**Short chain dehydrogenase/reductase (NCU07904) in Neurospora crassa**

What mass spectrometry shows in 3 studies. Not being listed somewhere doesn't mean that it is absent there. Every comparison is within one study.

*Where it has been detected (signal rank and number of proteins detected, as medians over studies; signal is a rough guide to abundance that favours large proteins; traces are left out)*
- mycelium — no. 1600 of 3600 (1 study)
- cultured cells — no. 1500 of 3200 (2 studies, 1500 to 1600)
- conidia — no. 1800 of 3600 (1 study)